Title: N5-carboxyaminoimidazole ribonucleotide mutase (purE) in Bacteroides thetaiotaomicron

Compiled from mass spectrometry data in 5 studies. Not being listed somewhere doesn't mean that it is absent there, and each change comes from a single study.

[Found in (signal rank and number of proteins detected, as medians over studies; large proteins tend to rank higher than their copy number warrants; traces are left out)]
• cultured cells — rank 280 of 1900 (3 studies, 260 to 740)
• cultured cells (Bacteroides thetaiotaomicron with Agathobacter rectalis) — rank 920 of 2000 (1 study)

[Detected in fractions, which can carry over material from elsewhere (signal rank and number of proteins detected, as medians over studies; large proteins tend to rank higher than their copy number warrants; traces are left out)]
• cultured cells, membranes — rank 900 of 3200 (1 study)

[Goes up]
• Bacteroides thetaiotaomicron VPI-5482 cultures in minimal medium; mucin vs glucose as sole carbon source: 2.4x (n=3)
• Bacteroides thetaiotaomicron VPI-5482 cultures in minimal medium; soy protein vs glucose as sole carbon source: 2.2x (n=3)
• Bacteroides thetaiotaomicron grown anaerobically in mGAM medium; co-culture with Agathobacter rectalis vs mono-culture: 2.4x (n=4)